# Saccharomyces cerevisiae SHE1 (Mitotic spindle-associated protein SHE1)

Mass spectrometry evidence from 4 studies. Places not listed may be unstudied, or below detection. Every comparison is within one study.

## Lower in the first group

  2 h glycerol at 37°C vs glucose, wild type [Saccharomyces cerevisiae BY4741 cells]: 1.6-fold (n=4)

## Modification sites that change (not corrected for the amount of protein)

  S165 phosphorylation (P38200): nocodazole mitotic arrest (90 min) vs early S-phase (30 min) after release from G1 [W303 Saccharomyces cerevisiae cells synchronized in G1 with alpha factor and released]: 2.9-fold lower (n=3)
  S165 phosphorylation (P38200): heat shock vs exponential growth, both untreated [Saccharomyces cerevisiae cells grown in SD medium]: quantified only in exponential untreated (n=3)
  S264 phosphorylation (P38200): nitrogen starvation vs exponential growth, wild type [Saccharomyces cerevisiae wild-type cells grown in synthetic dextrose complete medium]: 3.1-fold lower (n=6)
  S271 phosphorylation (P38200): nitrogen starvation vs exponential growth, wild type [Saccharomyces cerevisiae wild-type cells grown in synthetic dextrose complete medium]: 1.5-fold lower (n=6)
  S317 phosphorylation (P38200): nitrogen starvation vs exponential growth, wild type [Saccharomyces cerevisiae wild-type cells grown in synthetic dextrose complete medium]: 2.9-fold lower (n=6)